# UGT8, 2-hydroxyacylsphingosine 1-beta-galactosyltransferase, Homo sapiens

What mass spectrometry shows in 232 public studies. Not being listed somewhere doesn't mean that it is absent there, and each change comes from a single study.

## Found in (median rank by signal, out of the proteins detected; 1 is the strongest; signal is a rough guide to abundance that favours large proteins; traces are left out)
- head and neck squamous cell carcinoma tumor; no. 890 of 9200 (1 study)
- ovarian tumor; no. 1000 of 8900 (1 study)
- Merkel cell carcinoma xenograft tumor (Homo sapiens with Mus musculus); no. 1300 of 11000 (1 study)
- intestinal epithelial cell monolayers; no. 1100 of 5500 (1 study)
- colorectal cancer organoids; no. 1300 of 6400 (1 study)
- patient-derived tumoroids; no. 1300 of 6600 (1 study)
- enteroids; no. 1400 of 6300 (1 study)
- U-87 MG cells; no. 1600 of 7900 (2 studies, 740 to 2400)
- GP2d cells; no. 1500 of 6200 (1 study)
- KM12C cells; no. 1700 of 6800 (1 study)
- LS180 cells; no. 2300 of 11000 (1 study)
- NUGC-4 cells; no. 1100 of 2300 (1 study)
- MKN45 cells; no. 1100 of 2400 (1 study)
- KM12 cells; no. 1900 of 6700 (1 study)
- colon organoids; no. 1800 of 5400 (2 studies, 1600 to 2000)
- KM12SM cells; no. 2000 of 6700 (1 study)
- VM-Cub-1 cells; no. 1200 of 2400 (1 study)
- jejunal enteroids; no. 2100 of 6700 (1 study)
- brainstem; no. 1700 of 4000 (1 study)
- PEO1 cells; no. 2100 of 6300 (1 study)
- LS174T cells; no. 2300 of 6000 (1 study)
- RKO cells; no. 2500 of 6500 (6 studies, 1200 to 3500)
- transplanted colon organoids; no. 2100 of 4700 (1 study)
- SW1463 cells; no. 2900 of 8600 (1 study)
- liver metastasis; no. 2600 of 7000 (1 study)
- NCI-H23 cells; no. 2500 of 6100 (2 studies, 2400 to 2600)
- HUVEC-CS cells; no. 2500 of 5900 (1 study)
- OVCAR-3 cells; no. 3000 of 8700 (2 studies, 1200 to 4900)
- prostate tumor orthograft (Homo sapiens with Mus musculus); no. 1800 of 3000 (1 study)
- DLD-1 cells; no. 3200 of 8900 (3 studies, 3100 to 4200)
- Flp-In T-REx 293 cells; no. 3100 of 8300 (1 study)
- OE19 cells; no. 1900 of 3200 (1 study)
- SK-MEL-147 cells; no. 3100 of 8000 (1 study)
- colon; no. 2300 of 4300 (2 studies, 1700 to 2900)
- KM12L4a cells; no. 2600 of 5600 (1 study)
- Calu-3 cells; no. 3000 of 7400 (1 study)
- colon goblet cells; no. 2900 of 6800 (1 study)
- SW480 cells; no. 2900 of 6700 (6 studies, 2100 to 5700)
- HT-29 cells; no. 3100 of 7500 (5 studies, 1700 to 4200)
- MelJuSo cells; no. 2900 of 6700 (1 study)
- frontal cortex; no. 2300 of 4100 (1 study)
- SU.86.86 cells; no. 3300 of 7900 (1 study)
- white matter; no. 2200 of 3600 (3 studies, 720 to 2800)
- LM2 cells; no. 3200 of 7100 (1 study)
- BxPC-3 cells; no. 2200 of 3400 (2 studies, 2100 to 2200)
- pancreatic duct-like organoids; no. 2500 of 4200 (1 study)
- T-REx-293 cells; no. 3200 of 7100 (2 studies, 3000 to 3500)
- COR-L24 cells; no. 3600 of 8500 (1 study)
- OVCAR-8 cells; no. 3100 of 6300 (2 studies, 2000 to 4200)
- proximal tubular epithelial cells; no. 3100 of 6400 (1 study)
- LS1034 cells; no. 3500 of 7900 (1 study)
- MDA-MB-231 cells; no. 3300 of 7100 (6 studies, 2300 to 5500)
- H4 cells; no. 2800 of 5100 (1 study)
- Calu-3 cells (Homo sapiens with Severe acute respiratory syndrome coronavirus 2); no. 3100 of 5700 (2 studies, 2600 to 3500)
- substantia nigra; no. 3000 of 5200 (1 study)
- brain; no. 3100 of 5700 (2 studies, 2400 to 3800)
- induced hepatocytes; no. 3200 of 5900 (1 study)
- Caco-2 cells; no. 2900 of 4900 (4 studies, 2100 to 4200)
- MKL-1 cells (Homo sapiens with Merkel cell polyomavirus); no. 2600 of 3900 (1 study)
- glioblastoma cells; no. 3100 of 5400 (2 studies, 1900 to 4300)
- SNU-C5 cells (Homo sapiens with Escherichia coli); no. 4000 of 9100 (1 study)
- cultured cancer cells; no. 3800 of 8300 (1 study)
- Caco-2 cells (Homo sapiens with Severe acute respiratory syndrome coronavirus 2); no. 3100 of 5200 (3 studies, 1900 to 4200)
- gastric cancer cell lines; no. 3700 of 7500 (1 study)
- induced pluripotent stem cells; no. 3800 of 7700 (14 studies, middle half 2700 to 4400)
- SNU-C5 cells; no. 3900 of 8000 (1 study)
- KYSE-270 cells; no. 4000 of 8300 (1 study)
- 22Rv1 cells; no. 3100 of 5100 (2 studies, 1800 to 4400)
- midbrain organoids; no. 3500 of 6300 (1 study)
- Huh7 cells; no. 3800 of 7400 (3 studies, 3600 to 3900)
- intestinal organoid monolayers (Homo sapiens with microbial community); no. 3500 of 6300 (1 study)
- SW620 cells; no. 3700 of 6800 (1 study)
- UM-UC-3 cells; no. 3200 of 5200 (1 study)
- renal proximal tubular epithelial cells (Homo sapiens with BK polyomavirus); no. 3900 of 7500 (1 study)
- HCT116 cells; no. 3700 of 6700 (14 studies, middle half 3400 to 4100)
- RD cells; no. 3300 of 5100 (1 study)
- glioma stem cells; no. 4200 of 8500 (2 studies, 3700 to 4800)
- placenta barrier model; no. 3900 of 7200 (1 study)
- OV231 cells; no. 3900 of 7200 (1 study)
- HaCaT cells; no. 4200 of 8400 (3 studies, 3500 to 5500)
- kidney tubular epithelial cells; no. 4500 of 9200 (1 study)
- cancer cell lines; no. 3800 of 6600 (1 study)
- PC-3 cells; no. 4400 of 9000 (1 study)
- HaCaT cells (Homo sapiens with Human alphaherpesvirus 1); no. 3600 of 5800 (1 study)
- MCF10A cells; no. 4100 of 7300 (2 studies, 3500 to 4600)
- JeKo-1 cells; no. 3500 of 5500 (1 study)
- renal proximal tubular epithelial cells; no. 4100 of 7500 (1 study)
- embryonic stem cells; no. 4000 of 7100 (2 studies, 3200 to 4800)
- HCT-15 cells; no. 3500 of 5400 (1 study)
- SK-MEL-2 cells; no. 4400 of 8000 (1 study)
- HEK293 cells; no. 4200 of 7200 (22 studies, middle half 3200 to 4700)
- HEK293T cells; no. 4200 of 7300 (8 studies, middle half 3200 to 5000)
- K562 cells; no. 3800 of 5900 (3 studies, 3700 to 4700)
- H1299 cells; no. 4300 of 7500 (2 studies, 3600 to 5000)
- Ishikawa cells; no. 4100 of 6800 (1 study)
- WM239A cells; no. 4300 of 7200 (1 study)
- prostate cancer cells; no. 4600 of 8400 (2 studies, 4000 to 5300)
- pancreatic tumor; no. 4400 of 7600 (1 study)
- MEL202 R625G-DEG cells; no. 4500 of 7900 (1 study)
- LPS141 cells; no. 4200 of 6600 (1 study)
- jejunal mucosa; no. 4100 of 6400 (1 study)
- embryoid bodies; no. 5000 of 9500 (1 study)
- colon cancer cells; no. 4000 of 6100 (1 study)
- A375 cells; no. 4800 of 8500 (2 studies, 4200 to 5300)
- U2OS cells; no. 4600 of 7700 (6 studies, 3400 to 5500)
- Ramos cells; no. 4300 of 6800 (1 study)
- jejunal enterocytes; no. 4200 of 6200 (1 study)
- HEK293 Flp-In cells; no. 4900 of 8400 (1 study)
- kidney; no. 4300 of 6400 (1 study)
- LNCaP cells; no. 5200 of 8800 (1 study)
- HepG2 cells; no. 5000 of 7800 (1 study)
- MDA-MB-468 cells; no. 5900 of 11000 (1 study)
- VCaP cells; no. 4800 of 7100 (1 study)
- NCI-H660 cells; no. 5600 of 9500 (1 study)
- iPSC-derived cardiomyocytes; no. 6100 of 11000 (1 study)
- HMy2.C1R cells; no. 5300 of 7700 (1 study)
- colorectal tumor; no. 6100 of 10000 (1 study)
- PSN1 cells; no. 5800 of 8900 (1 study)
- foreskin fibroblasts; no. 5800 of 8800 (1 study)
- JJN-3 cells; no. 5800 of 8400 (1 study)
- D283 Med cells; no. 6300 of 9600 (1 study)

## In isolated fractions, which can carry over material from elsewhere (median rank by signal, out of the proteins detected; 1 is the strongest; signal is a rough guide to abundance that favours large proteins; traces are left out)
- subventricular zone, extracellular matrix; no. 110 of 700 (1 study)
- Caco-2 cells, membranes; no. 460 of 2600 (1 study)
- brain white matter, myelin; no. 1000 of 4600 (1 study)
- spinal cord, synaptoneurosomes; no. 1400 of 5500 (1 study)

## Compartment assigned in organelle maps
- endoplasmic reticulum; Flp-In 293 cells, HEK293 cells
- endoplasmic reticulum membrane; HEK293 cells
- endoplasmic reticulum, including peroxisome; HCC827 cells

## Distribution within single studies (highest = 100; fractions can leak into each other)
- large intestine cancer cell lines 100, pancreas cancer cell lines 79, esophagus cancer cell lines 62, stomach cancer cell lines 60, down to thyroid cancer cells 13
- HCC1569 cells 100, HCC70 cells 28, HCC1937 cells 19, BT-549 cells 18, down to HCC1187 cells 14
- HCC38 cells 100, SUM149PT cells 86, HCC1143 cells 77, BT-20 cells 25, down to T47D cells 16
- HCC2157 cells 100, MDA-MB-231 cells 37, HCC1599 cells 35, MDA-MB-468 cells 29, down to HCC1937 cells 25
- RKO cells 100, HT-29 cells 70, induced pluripotent stem cells 40
- TANOUE cells 100, Kasumi-9 cells 62, SEM cells 61, 697 cells 60, down to MOLT-3 cells 10
- SU.86.86 cells 100, COR-L24 cells 83, KYSE-270 cells 61
- Caco-2 cells membranes 100, SK-BR-3 cells membranes 8
- SK-MEL-147 cells 100, LPS141 cells 90, SK-MEL-2 cells 50, K562 cells 18, down to NCI-H2030 cells 10
- RKO cells 100, HEK293 cells 13, K562 cells 6, U2OS cells 5, down to A549 cells 1
- fractions of blood plasma: extracellular vesicles 100, whole 46
- fractions of HEK293T cells: REEP5-positive ER membrane vesicles 100, microsomes 16, whole 5
- fractions of HEK293T cells: SEC61b-positive ER membrane vesicles 100, microsomes 35, whole 20
- fractions of MDA-MB-231 cells: motile vesicles 100, large extracellular vesicles 58, blebbisomes 49, small extracellular vesicles 6

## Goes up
- human 22Rv1 prostate cancer cells vs human RWPE-1 benign prostate epithelial cells; 22Rv1 prostate cancer cells vs benign RWPE-1 cells, both in MEM: 6.2× (n=3)
- extracellular vesicles isolated from human amniotic fluid; term vs second trimester gestation: 3.4× (n=6)
- primary B cells isolated from human peripheral blood and cultured; EBV infection (2 days) vs uninfected: 4.4× (n=3)
- primary B cells isolated from human peripheral blood and cultured; EBV infection (4 days) vs uninfected: 3.1× (n=3)
- primary B cells isolated from human peripheral blood and cultured; EBV infection (7 days) vs uninfected: 2.9× (n=3)
- primary B cells isolated from human peripheral blood and cultured; EBV infection (14 days) vs uninfected: 2.5× (n=3)
- embryoid bodies differentiated from human HS980 embryonic stem cells vs human HS980 embryonic stem cells; embryoid body differentiation vs undifferentiated stem cells: 1.5× (n=3)
- microdissected parenchymal regions of pancreas from pancreatic ductal adenocarcinoma patients; neoplastic parenchyma vs histologically healthy acinar parenchyma: 3.4× (n=9)
- patient-derived GNS166 glioma stem cells cultured as adherent neural stem cell cultures; 5 µM FRB44 vs untreated: 1.5× (n=4)
- human HCT116 colorectal cancer cells; BRG1 knockout after 8 months vs early time point: 1.5× (n=2)
- human HEK293T cells; NDUFB10 knockout vs wild type: 1.7× (n=3)
- human Huh7 hepatoma cells; 10 mM FAC vs untreated: 1.6× (n=4)
- human Huh7 hepatoma cells; 10 mM FAC with copper vs untreated: 1.7× (n=4)
- human induced pluripotent stem cells 201B7 vs human dermal fibroblasts HDF1388 in culture; iPSC 201B7 vs parental dermal fibroblasts: quantified only in iPSC (n=3)
- human LNCaP prostate cancer cells vs human RWPE-1 benign prostate epithelial cells; LNCaP prostate cancer cells vs benign RWPE-1 cells, both in MEM: 2.6× (n=3)
- membrane proteins from human lung adenocarcinoma cell lines; CL1-5 cell line vs CL1-0 cell line: quantified only in CL1-5 (n=3)
- early-stage non-small cell lung cancer tumours; large cell neuroendocrine carcinoma vs adenocarcinoma: 1.5× (n=10)
- human NCI-H929 multiple myeloma cells; KANSL2 overexpression vs empty-vector control: 1.4× (n=4)
- human OE33 oesophageal adenocarcinoma cells; radioresistant OE33R vs parental radiosensitive OE33P: quantified only in radioresistant (n=4)
- human PANC-1 pancreatic carcinoma cells; vvDD-IL2 vaccinia virus infection vs mock: 1.3× (n=4)
- pancreatic cells differentiated in vitro from human embryonic stem cell line HUES8; day 59 duct-like organoids vs day 13 pancreatic progenitors: 4.1× (n=3)
- human PC3 prostate cancer cells vs human RWPE-1 benign prostate epithelial cells; PC3 prostate cancer cells vs benign RWPE-1 cells, both in MEM: 4.3× (n=3)
- laser-microdissected cells from formalin-fixed prostate tissue of a patient with signet ring cell carcinoma; signet ring carcinoma cells vs non-cancerous epithelial cells: quantified only in signet ring cells (n=3)
- tissue-engineered human veins; reconditioning with whole blood vs decellularized: 4.7× (n=15)

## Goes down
- human A375 melanoma cells; riboflavin-deficient vs 1 µM riboflavin medium, 144 h: 1.6× (n=5)
- human Calu-3 cells; SARS-CoV-2 infection (24 h) vs mock: 1.4× (n=3)
- 10-week cortical organoids differentiated from human induced pluripotent stem cells vs human induced pluripotent stem cells (UCLiOO017-A-1 line); cortical organoids (IDMA medium) vs undifferentiated iPSCs: quantified only in iPSC (n=3)
- cultured human cells (FamB set); Torin vs DMSO: 1.5× (n=4)
- cultured human cells; FBL knockdown vs scrambled control, 48 h: 1.5× (n=3)
- cultured human cells; FBL knockdown vs scrambled control, 96 h: 1.9× (n=3)
- embryoid bodies differentiated from human hi12 iPSCs vs human hi12 induced pluripotent stem cells; embryoid bodies vs iPSCs: 3.5× (n=3)
- human H9 embryonic stem cells grown on Matrigel after passage on mouse feeder fibroblasts; DAP5 shRNA knockdown vs non-targeting shRNA: 2.3× (n=4)
- human HEK293 Flp-In T-REx cells; ATP5MG-tFT expression vs no fusion protein: quantified only in no fusion (n=4)
- human HEK293 cells; COX6B1 knockout vs wild type: 1.8× (n=3)
- human HEK cells with inducible His-tagged SPG7; doxycycline-induced SPG7 E409Q vs uninduced (DMSO): 1.8× (n=5)
- human HEK293T cells; chronic heat stress 39 °C for 4 days vs 37 °C, Hsp90α knockout: 1.8× (n=3)
- human HEK293T cells; chronic heat stress 39 °C for 1 day vs 37 °C, Hsp90β knockout: 1.6× (n=3)
- immature hepatocytes (day 16 of differentiation) derived from human embryonic stem cells; HNF4A DNA-binding domain deletion vs wild type, at day 16: quantified only in Day 16 WT (n=4)
- human HT-29 colorectal adenocarcinoma cells; 25 µM mitragynine (24 h) vs DMSO vehicle: 2.6× (n=5)
- human HT-29 colorectal adenocarcinoma cells; 50 µM mitragynine (24 h) vs DMSO vehicle: 2.5× (n=5)
- human Huh7.5 hepatoma cells transduced with lentivirus; Zika virus infection vs mock, in empty-vector control cells: 2.6× (n=4)
- human Huh7.5 hepatoma cells transduced with lentivirus; dengue virus 2 infection vs mock, in empty-vector control cells: 3.2× (n=5)
- induced hepatocytes differentiated from human iPSCs in culture vs human induced pluripotent stem cells; induced hepatocytes vs iPSCs, both control: 1.6× (n=5)
- human iPSC-derived NGN2-induced glial-free excitatory neurons (igNeurons) differentiated from iPSCs; 9 days of differentiation vs undifferentiated iPSCs: quantified only in iPSC day 0 (n=3)
- human iPSC-derived NGN2-induced glial-free excitatory neurons (igNeurons) differentiated from iPSCs; day 40 neurons vs undifferentiated iPSCs: quantified only in iPSC day 0 (n=3)
- human iPSC-derived cells carrying doxycycline-inducible NGN2, cultured feeder-free; day 7 of neuronal induction vs undifferentiated iPSCs: quantified only in iPSC (n=3)
- human iPSC-derived cells carrying doxycycline-inducible NGN2, cultured feeder-free; day 14 of neuronal induction vs undifferentiated iPSCs: 7.4× (n=3)
- human iPSC-derived endothelial cells vs human induced pluripotent stem cells; iPSC-derived endothelial cells (day 21) vs undifferentiated iPSCs: quantified only in iPSC (n=3)
- human induced pluripotent stem cells differentiated into keratinocytes in culture; day 17 of differentiation vs day 0: quantified only in Day 0 (n=5)
- human KOLF2.1J iPSCs differentiated into neurons in culture; day 3 of neuronal differentiation vs undifferentiated iPSCs: 5.2× (n=5)
- human KOLF2.1J iPSCs differentiated into neurons in culture; day 10 of neuronal differentiation vs undifferentiated iPSCs: quantified only in day 0 (n=5)
- human KOLF2.1J iPSCs differentiated into neurons in culture; day 14 of neuronal differentiation vs undifferentiated iPSCs: quantified only in day 0 (n=5)
- human KOLF2.1J iPSCs differentiated into neurons in culture; day 21 of neuronal differentiation vs undifferentiated iPSCs: quantified only in day 0 (n=5)
- human KOLF2.1J iPSCs differentiated into neurons in culture; day 28 of neuronal differentiation vs undifferentiated iPSCs: quantified only in day 0 (n=5)
- human NGN3-inducible iPSC-derived neurons (NGN3m line) differentiated in culture; day 3 vs day 0 of doxycycline-induced NGN3 differentiation: quantified only in Day 0 (n=3)
- human NGN3-inducible iPSC-derived neurons (NGN3m line) differentiated in culture; day 5 vs day 0 of doxycycline-induced NGN3 differentiation: quantified only in Day 0 (n=3)
- human Ff-I01 iPSCs differentiated into hepatocyte-like cells in 2D culture; day 4 of differentiation vs day 0 iPSCs: 2.3× (n=2)
- human Ff-I01 iPSCs differentiated into hepatocyte-like cells in 2D culture; day 7 of differentiation vs day 0 iPSCs: 3.5× (n=3)
- human Ff-I01 iPSCs differentiated into hepatocyte-like cells in 2D culture; day 9 of differentiation vs day 0 iPSCs: 4.1× (n=3)
- human Ff-I01 iPSCs differentiated into hepatocyte-like cells in 2D culture; day 11 of differentiation vs day 0 iPSCs: 3.9× (n=3)
- human Ff-I01 iPSCs differentiated into hepatocyte-like cells in 2D culture; day 13 of differentiation vs day 0 iPSCs: 3.7× (n=3)
- human jejunal enteroids derived from adult stem cells; basal-out suspension culture vs Matrigel culture, both in differentiation medium for 6 days: 2.1× (n=4)
- human jejunal enteroids derived from adult stem cells; apical-out suspension culture vs Matrigel culture, both in differentiation medium for 6 days: 3.4× (n=4)
- human LUHMES cells differentiated towards neurons in culture; day 15 of differentiation vs day 0, wild type: 6.1× (n=3)
- human MDA-MB-231 breast cancer cells; palbociclib (7 days) vs DMSO, serum-free medium for the last 24 h: 1.4× (n=3)
- human OCI-Ly18 diffuse large B cell lymphoma cells; DOT1L inhibitor plus EZH2 inhibitor vs DMSO: 1.7× (n=4)
- human PaTu-8902 pancreatic cancer cells; 5 uM brequinar (7 days) vs DMSO: 1.4× (n=3)
- human SW620 colorectal adenocarcinoma cells vs human SW480 colorectal adenocarcinoma cells; SW620 vs SW480 cells: 1.4× (n=3)
- human U2OS osteosarcoma cells; Nutlin-3a (24 h) vs DMSO, in parental cells: 2× (n=10)
- human U2OS osteosarcoma cells; Nutlin-3a (24 h) vs DMSO, in RFX7 knock-out cells: 1.8× (n=10)
- human VCaP prostate cancer cells after 2 days in hormone-deprived medium; 1 nM R1881 for 14 h vs DMSO: 1.6× (n=3)
- human VCaP prostate cancer cells after 2 days in hormone-deprived medium; 1 nM R1881 for 28 h vs DMSO: 2.1× (n=3)
- human WaGa Merkel cell carcinoma cells; TA shRNA knockdown vs no knockdown, both with doxycycline for 9 days: 2.6× (n=3)
- human WaGa Merkel cell carcinoma cells; TA shRNA knockdown vs wild type (10 days): 1.7× (n=3)

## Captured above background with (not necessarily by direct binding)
- anti-FLAG pull-downs from human cells expressing FLAG-tagged constructs; RP11-433J24.5 microprotein pull-down vs FLAG control: 2.8× (n=3)
- neutravidin pull-downs of clicked probe-labeled proteins from human epithelial cancer cells; x-alk-IAA probe with UV vs DMSO vehicle: quantified only in x-alk-IAA UV (n=4)
- neutravidin pull-downs of clicked probe-labeled proteins from human epithelial cancer cells; x-alk-IAA probe with UV vs without UV: 6.4× (n=4)
- streptavidin pull-downs of biotinylated proteins from human HEK293T cells transiently expressing APEX2 fusion proteins; GPER1-APEX2 with estradiol vs APEX2-NES control: 2.7× (n=3)
- anti-FLAG pull-downs from human HEK293T cells co-expressing FICD and PLD3; FICD-FLAG pull-down vs untagged FICD control: quantified only in FICD-FLAG bait (n=3)
- anti-myc pull-downs from human HEK293T cells; EMC1-myc (Bpa variants) pull-down vs empty vector control: 15× (n=4)
- anti-V5 immunoprecipitates from human HK-2 cells overexpressing FRMD3-V5 vs anti-V5 immunoprecipitates from human HK-2 cells transduced with empty vector; FRMD3-V5 anti-V5 pull-down vs empty vector anti-V5 pull-down: quantified only in FRMD3-V5 IP (n=3)
- BioID proximity-labelled proteins from human T-REx HEK293 cells; NS2A BioID vs negative control: 8.3× (n=3)
- BioID proximity-labelled proteins from human T-REx HEK293 cells; NS4A BioID vs negative control: 9.4× (n=4)
- APEX2 proximity-labelling streptavidin pull-downs from human U2OS Flp-In T-REx cells expressing mitochondria-anchored FRB-FIS1; APEX2-ULK1-K46I vs APEX2 alone, both tethered to mitochondria: 3.2× (n=3)

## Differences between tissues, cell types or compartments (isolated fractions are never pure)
- cortical brain tissue of healthy adult humans; isolated cerebral vessels vs bulk cortical tissue: 2.7× higher (n=4)
- Homo sapiens; HT-29 cells vs iPSCs: 1.8× higher (n=3)
- Homo sapiens; HUVECs vs iPSCs: quantified only in iPSC (n=3)
- Homo sapiens; hiPS cells vs HEK293 cells, both carrying inducible KRAB-dCas9: 3.1× higher (n=3)
- extracellular vesicles from human MDA-MB-231 breast cancer cells; MoVes vs small EVs: 18× higher (n=3)
- Homo sapiens; ductal organoids vs exocrine tissue: quantified only in Ductal organoids (n=2)
- Homo sapiens; RKO cells vs iPSCs: 2.5× higher (n=3)